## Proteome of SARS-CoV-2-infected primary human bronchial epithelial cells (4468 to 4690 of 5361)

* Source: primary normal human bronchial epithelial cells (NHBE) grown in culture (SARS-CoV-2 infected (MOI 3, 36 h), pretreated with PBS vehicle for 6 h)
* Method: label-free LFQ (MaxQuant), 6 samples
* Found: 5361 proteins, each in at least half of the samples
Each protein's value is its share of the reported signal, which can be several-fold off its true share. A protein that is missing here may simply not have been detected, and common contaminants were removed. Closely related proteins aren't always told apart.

4468. RNF167 E3 ubiquitin-protein ligase RNF167 [Q9H6Y7] [4.1 ppm, detected in 5 of 6]
4469. C19orf25 UPF0449 protein C19orf25 [Q9UFG5] [4.1 ppm]
4470. NME6 Nucleoside diphosphate kinase 6 [O75414] [4.1 ppm]
4471. MED27 Mediator of RNA polymerase II transcription subunit 27 [Q6P2C8] [4.1 ppm]
4472. UBE3B Ubiquitin-protein ligase E3B [Q7Z3V4] [4 ppm]
4473. RGS12 Regulator of G-protein signaling 12 [O14924] [4 ppm]
4474. FHIT Bis(5'-adenosyl)-triphosphatase [P49789] [4 ppm]
4475. DTNA Dystrobrevin alpha [Q9Y4J8] [4 ppm]
4476. RBM15B Putative RNA-binding protein 15B [Q8NDT2] [4 ppm]
4477. SLC27A1 Long-chain fatty acid transport protein 1 [Q6PCB7] [4 ppm]
4478. MYL9 Myosin regulatory light polypeptide 9 [P24844] [4 ppm, detected in 5 of 6]
4479. AKAP6 A-kinase anchor protein 6 [Q13023] [4 ppm]
4480. MRPL10 Large ribosomal subunit protein uL10m [Q7Z7H8] [4 ppm, detected in 5 of 6]
4481. MCM3 DNA replication licensing factor MCM3 [P25205] [4 ppm, detected in 5 of 6]
4482. MAPK7 Mitogen-activated protein kinase 7 [Q13164] [4 ppm]
4483. TFB1M Dimethyladenosine transferase 1, mitochondrial [Q8WVM0] [4 ppm]
4484. AKTIP AKT-interacting protein [Q9H8T0] [4 ppm]
4485. PLA2G15 Lysosomal phospholipase A and acyltransferase [Q8NCC3] [4 ppm]
4486. TMED8 Protein TMED8 [Q6PL24] [4 ppm, detected in 4 of 6]
4487. DR1 Protein Dr1 [Q01658] [4 ppm, detected in 4 of 6]
4488. CA12 Carbonic anhydrase 12 [O43570] [4 ppm]
4489. MYORG Myogenesis-regulating glycosidase [Q6NSJ0] [4 ppm, detected in 5 of 6]
4490. TBC1D4 TBC1 domain family member 4 [O60343] [4 ppm]
4491. PSIP1 PC4 and SFRS1-interacting protein [O75475] [4 ppm]
4492. QPRT Nicotinate-nucleotide pyrophosphorylase [carboxylating] [Q15274] [4 ppm]
4493. ATP5ME ATP synthase F(0) complex subunit e, mitochondrial [P56385] [4 ppm]
4494. BTAF1 TATA-binding protein-associated factor 172 [O14981] [4 ppm]
4495. MAPK9 Mitogen-activated protein kinase 9 [P45984] [3.9 ppm]
4496. ENTPD3 Ectonucleoside triphosphate diphosphohydrolase 3 [O75355] [3.9 ppm]
4497. MYL6B Myosin light chain 6B [P14649] [3.9 ppm]
4498. PDE6D Retinal rod rhodopsin-sensitive cGMP 3',5'-cyclic phosphodiesterase subunit delta [O43924] [3.9 ppm]
4499. ITPRIP Inositol 1,4,5-trisphosphate receptor-interacting protein [Q8IWB1] [3.9 ppm]
4500. SH3BP4 SH3 domain-binding protein 4 [Q9P0V3] [3.9 ppm, detected in 5 of 6]
4501. RANBP6 Ran-binding protein 6 [O60518] [3.9 ppm]
4502. RPP40 Ribonuclease P protein subunit p40 [O75818] [3.9 ppm]
4503. PPP1R11 E3 ubiquitin-protein ligase PPP1R11 [O60927] [3.9 ppm, detected in 4 of 6]
4504. NOL7 U3 small nucleolar RNA-associated protein NOL7 [Q9UMY1] [3.9 ppm]
4505. PIGO GPI ethanolamine phosphate transferase 3, catalytic subunit [Q8TEQ8] [3.9 ppm]
4506. USP43 Ubiquitin carboxyl-terminal hydrolase 43 [Q70EL4] [3.9 ppm]
4507. DCAKD Dephospho-CoA kinase domain-containing protein [Q8WVC6] [3.9 ppm]
4508. DDX60 Probable ATP-dependent RNA helicase DDX60 [Q8IY21] [3.9 ppm]
4509. TRIM38 E3 ubiquitin-protein ligase TRIM38 [O00635] [3.9 ppm]
4510. PLEKHG5 Pleckstrin homology domain-containing family G member 5 [O94827] [3.9 ppm]
4511. CTH Cystathionine gamma-lyase [P32929] [3.9 ppm]
4512. ATG101 Autophagy-related protein 101 [Q9BSB4] [3.9 ppm]
4513. COA7 Cytochrome c oxidase assembly factor 7 [Q96BR5] [3.9 ppm, detected in 5 of 6]
4514. VMA12 Vacuolar ATPase assembly protein VMA12 [Q8N511] [3.9 ppm]
4515. UTP3 Something about silencing protein 10 [Q9NQZ2] [3.9 ppm]
4516. RRP9 U3 small nucleolar RNA-interacting protein 2 [O43818] [3.9 ppm]
4517. HACL1 2-hydroxyacyl-CoA lyase 1 [Q9UJ83] [3.9 ppm]
4518. L2HGDH L-2-hydroxyglutarate dehydrogenase, mitochondrial [Q9H9P8] [3.8 ppm]
4519. HMG20A High mobility group protein 20A [Q9NP66] [3.8 ppm]
4520. TRAPPC10 Trafficking protein particle complex subunit 10 [P48553] [3.8 ppm, detected in 5 of 6]
4521. PHIP PH-interacting protein [Q8WWQ0] [3.8 ppm]
4522. RSF1 Remodeling and spacing factor 1 [Q96T23] [3.8 ppm]
4523. MCM2 DNA replication licensing factor MCM2 [P49736] [3.8 ppm, detected in 3 of 6]
4524. UPF3B Regulator of nonsense transcripts 3B [Q9BZI7] [3.8 ppm]
4525. MIF4GD MIF4G domain-containing protein [A9UHW6] [3.8 ppm]
4526. CYP20A1 Cytochrome P450 20A1 [Q6UW02] [3.8 ppm]
4527. GPSM1 G-protein-signaling modulator 1 [Q86YR5] [3.8 ppm]
4528. KLHDC10 Kelch domain-containing protein 10 [Q6PID8] [3.8 ppm]
4529. FAR1 Fatty acyl-CoA reductase 1 [Q8WVX9] [3.8 ppm]
4530. ACBD6 Acyl-CoA-binding domain-containing protein 6 [Q9BR61] [3.8 ppm, detected in 5 of 6]
4531. MID1IP1 Mid1-interacting protein 1 [Q9NPA3] [3.8 ppm, detected in 5 of 6]
4532. WLS Protein wntless homolog [Q5T9L3] [3.8 ppm]
4533. SFSWAP Splicing factor, suppressor of white-apricot homolog [Q12872] [3.8 ppm]
4534. GALC Galactocerebrosidase [P54803] [3.8 ppm]
4535. NUP42 Nucleoporin NUP42 [O15504] [3.8 ppm]
4536. PTPN9 Tyrosine-protein phosphatase non-receptor type 9 [P43378] [3.8 ppm]
4537. AVL9 Late secretory pathway protein AVL9 homolog [Q8NBF6] [3.8 ppm]
4538. RPIA Ribose-5-phosphate isomerase [P49247] [3.8 ppm]
4539. SLC2A6 Solute carrier family 2, facilitated glucose transporter member 6 [Q9UGQ3] [3.8 ppm]
4540. DNAJC17 DnaJ homolog subfamily C member 17 [Q9NVM6] [3.8 ppm]
4541. CASZ1 Zinc finger protein castor homolog 1 [Q86V15] [3.8 ppm]
4542. DGLUCY D-glutamate cyclase, mitochondrial [Q7Z3D6] [3.8 ppm, detected in 5 of 6]
4543. PEAR1 Platelet endothelial aggregation receptor 1 [Q5VY43] [3.8 ppm]
4544. KANK1 KN motif and ankyrin repeat domain-containing protein 1 [Q14678] [3.8 ppm, detected in 4 of 6]
4545. GMIP GEM-interacting protein [Q9P107] [3.7 ppm]
4546. ESPN Espin [B1AK53] [3.7 ppm]
4547. CPTP Ceramide-1-phosphate transfer protein [Q5TA50] [3.7 ppm]
4548. 8 ORF8 protein [P0DTC8] from Severe acute respiratory syndrome coronavirus 2 [3.7 ppm]
4549. CDIPT CDP-diacylglycerol--inositol 3-phosphatidyltransferase [O14735] [3.7 ppm]
4550. FHIP1A FHF complex subunit HOOK-interacting protein 1A [Q05DH4] [3.7 ppm]
4551. TERF2IP Telomeric repeat-binding factor 2-interacting protein 1 [Q9NYB0] [3.7 ppm]
4552. WASF1 Actin-binding protein WASF1 [Q92558] [3.7 ppm]
4553. CDC42EP3 Cdc42 effector protein 3 [Q9UKI2] [3.7 ppm, detected in 5 of 6]
4554. CTSS Cathepsin S [P25774] [3.7 ppm]
4555. TRAPPC2B/TRAPPC2 Trafficking protein particle complex subunit 2B [P0DI82] [3.7 ppm]
4556. MEPCE 7SK snRNA methylphosphate capping enzyme [Q7L2J0] [3.7 ppm]
4557. EXOSC5 Exosome complex component RRP46 [Q9NQT4] [3.7 ppm]
4558. RC3H1 Roquin-1 [Q5TC82] [3.7 ppm]
4559. PPP2R5C Serine/threonine-protein phosphatase 2A 56 kDa regulatory subunit gamma isoform [Q13362] [3.7 ppm]
4560. METTL14 N(6)-adenosine-methyltransferase non-catalytic subunit METTL14 [Q9HCE5] [3.7 ppm, detected in 5 of 6]
4561. RALGAPA1 Ral GTPase-activating protein subunit alpha-1 [Q6GYQ0] [3.7 ppm]
4562. MROH1 Maestro heat-like repeat-containing protein family member 1 [Q8NDA8] [3.7 ppm]
4563. RUFY2 RUN and FYVE domain-containing protein 2 [Q8WXA3] [3.7 ppm]
4564. KIZ Centrosomal protein kizuna [Q2M2Z5] [3.7 ppm]
4565. SEPHS2 Selenide, water dikinase 2 [Q99611] [3.7 ppm]
4566. RFC4 Replication factor C subunit 4 [P35249] [3.7 ppm, detected in 5 of 6]
4567. HPS6 BLOC-2 complex member HPS6 [Q86YV9] [3.7 ppm]
4568. KIF3B Kinesin-like protein KIF3B [O15066] [3.7 ppm]
4569. GEMIN4 Gem-associated protein 4 [P57678] [3.6 ppm]
4570. PIK3C3 Phosphatidylinositol 3-kinase catalytic subunit type 3 [Q8NEB9] [3.6 ppm]
4571. PPP3CB Serine/threonine-protein phosphatase 2B catalytic subunit beta isoform [P16298] [3.6 ppm]
4572. SYNC Syncoilin [Q9H7C4] [3.6 ppm]
4573. RASA2 Ras GTPase-activating protein 2 [Q15283] [3.6 ppm]
4574. RAB33B Ras-related protein Rab-33B [Q9H082] [3.6 ppm]
4575. MFN1 Mitofusin-1 [Q8IWA4] [3.6 ppm]
4576. MT-CYB Cytochrome b [P00156] [3.6 ppm]
4577. TJAP1 Tight junction-associated protein 1 [Q5JTD0] [3.6 ppm, detected in 5 of 6]
4578. MICA MHC class I polypeptide-related sequence A [Q29983] [3.6 ppm, detected in 5 of 6]
4579. FAM177A1 Protein FAM177A1 [Q8N128] [3.6 ppm, detected in 5 of 6]
4580. UBTD2 Ubiquitin domain-containing protein 2 [Q8WUN7] [3.6 ppm]
4581. ATP11B Phospholipid-transporting ATPase IF [Q9Y2G3] [3.6 ppm]
4582. ARAP3 Arf-GAP with Rho-GAP domain, ANK repeat and PH domain-containing protein 3 [Q8WWN8] [3.6 ppm]
4583. DMXL1 DmX-like protein 1 [Q9Y485] [3.6 ppm]
4584. NTAN1 Protein N-terminal asparagine amidohydrolase [Q96AB6] [3.6 ppm]
4585. WDR73 Integrator complex assembly factor WDR73 [Q6P4I2] [3.6 ppm]
4586. DGKZ Diacylglycerol kinase zeta [Q13574] [3.6 ppm, detected in 5 of 6]
4587. CNOT4 CCR4-NOT transcription complex subunit 4 [O95628] [3.6 ppm, detected in 4 of 6]
4588. RRP1 Ribosomal RNA processing protein 1 homolog A [P56182] [3.6 ppm, detected in 5 of 6]
4589. PREPL Prolyl endopeptidase-like [Q4J6C6] [3.6 ppm]
4590. CHAMP1 Chromosome alignment-maintaining phosphoprotein 1 [Q96JM3] [3.6 ppm, detected in 5 of 6]
4591. LRRC8C Volume-regulated anion channel subunit LRRC8C [Q8TDW0] [3.6 ppm]
4592. SPG11 Spatacsin [Q96JI7] [3.6 ppm]
4593. INTS5 Integrator complex subunit 5 [Q6P9B9] [3.6 ppm]
4594. NSA2 Ribosome biogenesis protein NSA2 homolog [O95478] [3.6 ppm, detected in 4 of 6]
4595. CBR4 3-oxoacyl-[acyl-carrier-protein] reductase [Q8N4T8] [3.6 ppm]
4596. XPO5 Exportin-5 [Q9HAV4] [3.6 ppm]
4597. AHCTF1 Protein ELYS [Q8WYP5] [3.6 ppm]
4598. SH3RF1 E3 ubiquitin-protein ligase SH3RF1 [Q7Z6J0] [3.6 ppm]
4599. H1-1 Histone H1.1 [Q02539] [3.6 ppm, detected in 5 of 6]
4600. PPP2R5B Serine/threonine-protein phosphatase 2A 56 kDa regulatory subunit beta isoform [Q15173] [3.6 ppm]
4601. SIN3A Paired amphipathic helix protein Sin3a [Q96ST3] [3.6 ppm]
4602. BNC1 Zinc finger protein basonuclin-1 [Q01954] [3.6 ppm, detected in 4 of 6]
4603. CDKN1A Cyclin-dependent kinase inhibitor 1 [P38936] [3.6 ppm]
4604. TRIM2 Tripartite motif-containing protein 2 [Q9C040] [3.5 ppm]
4605. POLRMT DNA-directed RNA polymerase, mitochondrial [O00411] [3.5 ppm]
4606. ELMO2 Engulfment and cell motility protein 2 [Q96JJ3] [3.5 ppm]
4607. CCDC40 Coiled-coil domain-containing protein 40 [Q4G0X9] [3.5 ppm]
4608. RFX1 MHC class II regulatory factor RFX1 [P22670] [3.5 ppm]
4609. GORAB RAB6-interacting golgin [Q5T7V8] [3.5 ppm, detected in 5 of 6]
4610. MPHOSPH6 M-phase phosphoprotein 6 [Q99547] [3.5 ppm]
4611. ZFP91 E3 ubiquitin-protein ligase ZFP91 [Q96JP5] [3.5 ppm]
4612. LENG8 Leukocyte receptor cluster member 8 [Q96PV6] [3.5 ppm, detected in 5 of 6]
4613. HSF1 Heat shock factor protein 1 [Q00613] [3.5 ppm]
4614. PAPOLA Poly(A) polymerase alpha [P51003] [3.5 ppm]
4615. ALDH1A1 Aldehyde dehydrogenase 1A1 [P00352] [3.5 ppm, detected in 5 of 6]
4616. C7orf25 UPF0415 protein C7orf25 [Q9BPX7] [3.5 ppm]
4617. AXL Tyrosine-protein kinase receptor UFO [P30530] [3.5 ppm]
4618. TGFB2 Transforming growth factor beta-2 proprotein [P61812] [3.5 ppm]
4619. VPS37B Vacuolar protein sorting-associated protein 37B [Q9H9H4] [3.5 ppm]
4620. IAH1 Isoamyl acetate-hydrolyzing esterase 1 homolog [Q2TAA2] [3.5 ppm]
4621. TRMT1 tRNA (guanine(26)-N(2))-dimethyltransferase [Q9NXH9] [3.5 ppm]
4622. RPS6KB1 Ribosomal protein S6 kinase beta-1 [P23443] [3.5 ppm, detected in 4 of 6]
4623. PPP1CC Serine/threonine-protein phosphatase PP1-gamma catalytic subunit [P36873] [3.4 ppm]
4624. MAPKAP1 Target of rapamycin complex 2 subunit MAPKAP1 [Q9BPZ7] [3.4 ppm]
4625. HSD17B2 17-beta-hydroxysteroid dehydrogenase type 2 [P37059] [3.4 ppm, detected in 5 of 6]
4626. CXorf38 Uncharacterized protein CXorf38 [Q8TB03] [3.4 ppm]
4627. ECSIT Evolutionarily conserved signaling intermediate in Toll pathway, mitochondrial [Q9BQ95] [3.4 ppm, detected in 5 of 6]
4628. TMEM87B Transmembrane protein 87B [Q96K49] [3.4 ppm]
4629. KRR1 KRR1 small subunit processome component homolog [Q13601] [3.4 ppm, detected in 5 of 6]
4630. PAM Peptidyl-glycine alpha-amidating monooxygenase [P19021] [3.4 ppm, detected in 5 of 6]
4631. GSDMD Gasdermin-D [P57764] [3.4 ppm, detected in 4 of 6]
4632. ARG2 Arginase-2, mitochondrial [P78540] [3.4 ppm]
4633. MAPK8 Mitogen-activated protein kinase 8 [P45983] [3.4 ppm]
4634. PAF1 RNA polymerase II-associated factor 1 homolog [Q8N7H5] [3.4 ppm]
4635. NHP2 H/ACA ribonucleoprotein complex subunit 2 [Q9NX24] [3.4 ppm]
4636. METTL15 12S rRNA N(4)-cytidine methyltransferase METTL15 [A6NJ78] [3.4 ppm]
4637. ABHD5 1-acylglycerol-3-phosphate O-acyltransferase ABHD5 [Q8WTS1] [3.4 ppm]
4638. PADI1 Protein-arginine deiminase type-1 [Q9ULC6] [3.4 ppm, detected in 5 of 6]
4639. RNF149 E3 ubiquitin-protein ligase RNF149 [Q8NC42] [3.4 ppm]
4640. POLR2I DNA-directed RNA polymerase II subunit RPB9 [P36954] [3.4 ppm, detected in 5 of 6]
4641. MRTFA Myocardin-related transcription factor A [Q969V6] [3.4 ppm]
4642. MANBA Beta-mannosidase [O00462] [3.4 ppm, detected in 5 of 6]
4643. PITPNC1 Cytoplasmic phosphatidylinositol transfer protein 1 [Q9UKF7] [3.4 ppm]
4644. IP6K1 Inositol hexakisphosphate kinase 1 [Q92551] [3.4 ppm]
4645. ABHD17B Alpha/beta hydrolase domain-containing protein 17B [Q5VST6] [3.4 ppm]
4646. PYROXD1 Pyridine nucleotide-disulfide oxidoreductase domain-containing protein 1 [Q8WU10] [3.4 ppm]
4647. MMP24OS Protein MMP24OS [A0A0U1RRL7] [3.4 ppm, detected in 5 of 6]
4648. GATB Glutamyl-tRNA(Gln) amidotransferase subunit B, mitochondrial [O75879] [3.4 ppm]
4649. DNMT1 DNA (cytosine-5)-methyltransferase 1 [P26358] [3.4 ppm, detected in 5 of 6]
4650. CHCHD2/CHCHD2P9 Coiled-coil-helix-coiled-coil-helix domain-containing protein 2 [Q9Y6H1] [3.4 ppm]
4651. TMEM201 Transmembrane protein 201 [Q5SNT2] [3.4 ppm]
4652. SHOC2 Leucine-rich repeat protein SHOC-2 [Q9UQ13] [3.4 ppm]
4653. CDC16 Cell division cycle protein 16 homolog [Q13042] [3.4 ppm]
4654. MLXIP MLX-interacting protein [Q9HAP2] [3.4 ppm]
4655. RB1CC1 RB1-inducible coiled-coil protein 1 [Q8TDY2] [3.4 ppm]
4656. ARAF Serine/threonine-protein kinase A-Raf [P10398] [3.4 ppm, detected in 4 of 6]
4657. UBR1 E3 ubiquitin-protein ligase UBR1 [Q8IWV7] [3.3 ppm]
4658. MX1 Interferon-induced GTP-binding protein Mx1 [P20591] [3.3 ppm]
4659. KHDC4 KH homology domain-containing protein 4 [Q7Z7F0] [3.3 ppm, detected in 5 of 6]
4660. GFM2 Ribosome-releasing factor 2, mitochondrial [Q969S9] [3.3 ppm]
4661. KLK12 Kallikrein-12 [Q9UKR0] [3.3 ppm, detected in 4 of 6]
4662. PPIP5K2 Inositol hexakisphosphate and diphosphoinositol-pentakisphosphate kinase 2 [O43314] [3.3 ppm]
4663. QSOX2 Sulfhydryl oxidase 2 [Q6ZRP7] [3.3 ppm]
4664. AFG2B ATPase family gene 2 protein homolog B [Q9BVQ7] [3.3 ppm]
4665. PAAF1 Proteasomal ATPase-associated factor 1 [Q9BRP4] [3.3 ppm]
4666. ATP11A Phospholipid-transporting ATPase IH [P98196] [3.3 ppm, detected in 5 of 6]
4667. B3GNT3 N-acetyllactosaminide beta-1,3-N-acetylglucosaminyltransferase 3 [Q9Y2A9] [3.3 ppm]
4668. NCOR2 Nuclear receptor corepressor 2 [Q9Y618] [3.3 ppm]
4669. MED12 Mediator of RNA polymerase II transcription subunit 12 [Q93074] [3.3 ppm]
4670. RAI1 Retinoic acid-induced protein 1 [Q7Z5J4] [3.3 ppm, detected in 5 of 6]
4671. PCBD2 Pterin-4-alpha-carbinolamine dehydratase 2 [Q9H0N5] [3.3 ppm, detected in 5 of 6]
4672. CLCN3 H(+)/Cl(-) exchange transporter 3 [P51790] [3.3 ppm]
4673. TAB2 TGF-beta-activated kinase 1 and MAP3K7-binding protein 2 [Q9NYJ8] [3.3 ppm, detected in 5 of 6]
4674. MAP3K2 Mitogen-activated protein kinase kinase kinase 2 [Q9Y2U5] [3.3 ppm]
4675. TMEM68 DGAT1/2-independent enzyme synthesizing storage lipids [Q96MH6] [3.3 ppm]
4676. CBLB E3 ubiquitin-protein ligase CBL-B [Q13191] [3.3 ppm]
4677. CWC15 Spliceosome-associated protein CWC15 homolog [Q9P013] [3.3 ppm]
4678. TMPPE Transmembrane protein with metallophosphoesterase domain [Q6ZT21] [3.3 ppm]
4679. PSMG3 Proteasome assembly chaperone 3 [Q9BT73] [3.3 ppm]
4680. PIP5K1A Phosphatidylinositol 4-phosphate 5-kinase type-1 alpha [Q99755] [3.3 ppm]
4681. DPY19L1 Protein C-mannosyl-transferase DPY19L1 [Q2PZI1] [3.3 ppm]
4682. MBNL2 Muscleblind-like protein 2 [Q5VZF2] [3.2 ppm]
4683. CEMIP2 Cell surface hyaluronidase CEMIP2 [Q9UHN6] [3.2 ppm]
4684. TTC27 Tetratricopeptide repeat protein 27 [Q6P3X3] [3.2 ppm]
4685. EMC4 ER membrane protein complex subunit 4 [Q5J8M3] [3.2 ppm]
4686. SPAST Spastin [Q9UBP0] [3.2 ppm]
4687. TRAPPC2L Trafficking protein particle complex subunit 2-like protein [Q9UL33] [3.2 ppm]
4688. CRADD Death domain-containing protein CRADD [P78560] [3.2 ppm]
4689. RABEPK Rab9 effector protein with kelch motifs [Q7Z6M1] [3.2 ppm, detected in 5 of 6]
4690. DHODH Dihydroorotate dehydrogenase (quinone), mitochondrial [Q02127] [3.2 ppm]